## Danio rerio cavin1b Caveolae-associated protein 1b [A6NA21]

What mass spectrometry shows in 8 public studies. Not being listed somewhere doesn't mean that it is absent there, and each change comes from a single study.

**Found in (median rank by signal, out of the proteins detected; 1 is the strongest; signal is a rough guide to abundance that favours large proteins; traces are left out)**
- atrium — #360 of 5300 (1 study)
- PAC2 cells — #430 of 6400 (1 study)
- ventricle — #430 of 5000 (1 study)
- heart — #280 of 1200 (1 study)
- testis — #330 of 1100 (1 study)
- liver — #1200 of 5200 (1 study)
- eye — #880 of 2700 (1 study)
- embryo — #1000 of 1500 (1 study)

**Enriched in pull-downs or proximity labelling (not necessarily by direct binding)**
- AHA-labeled (4 mM, 48 h) vs unlabeled control, in BONCAT (DBCO-agarose click) pull-downs from whole zebrafish larvae: 3.5-fold (n=3)